# SULT1C4 (Sulfotransferase 1C4) in Homo sapiens [O75897]

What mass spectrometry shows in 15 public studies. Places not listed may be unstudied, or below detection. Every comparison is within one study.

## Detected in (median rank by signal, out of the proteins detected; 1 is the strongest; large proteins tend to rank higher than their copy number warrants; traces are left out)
* hCMEC/D3 cells — no. 340 of 3200 (1 study)
* RCC4 cells — no. 1500 of 6300 (1 study)
* dermal microvascular endothelial cells — no. 3200 of 6500 (1 study)
* Huh7 cells — no. 4000 of 9800 (3 studies, 2700 to 4500)
* HUVEC — no. 5300 of 8500 (1 study)
* liver endothelial cells — no. 5400 of 8400 (1 study)
* renal proximal tubular epithelial cells (Homo sapiens with BK polyomavirus) — no. 5200 of 7500 (1 study)
* lentoid bodies — no. 5900 of 8700 (1 study)

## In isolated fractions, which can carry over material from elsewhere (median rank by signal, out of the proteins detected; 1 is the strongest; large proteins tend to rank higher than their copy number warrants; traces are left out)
* MDA-MB-231 cells, extracellular vesicles — no. 240 of 840 (1 study)

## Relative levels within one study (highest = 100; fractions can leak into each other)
* COG-LL-394h cells 100, ALL-PO cells 99, SUP-B15 cells 64, KARPAS-45 cells 62, down to KOPN-8 cells 19
* Huh7 cells 100, PLC/PRF/5 cells 92, Hep3B cells 60, HLF cells 40, down to SNU-182 cells 1
* Huh7 cells 100, PLC/PRF/5 cells 91, Hep3B cells 60, HLF cells 39, down to SNU-182 cells 1
* fractions of MDA-MB-231 cells: small extracellular vesicles 100, motile vesicles 36, blebbisomes 9

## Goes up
* human Hep3B hepatoma cells with endogenous PNPLA3 (HiBiT-tagged); PNPLA3-I148M vs wild-type PNPLA3: 1.4-fold (n=8)
* human SH-SY5Y neuroblastoma cells; FT671 vs DMSO, undifferentiated: quantified only in Undiff FT671 (n=3)

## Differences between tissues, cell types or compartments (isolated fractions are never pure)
* extracellular vesicles from human MDA-MB-231 breast cancer cells; MoVes vs small EVs: 2.6-fold lower (n=3)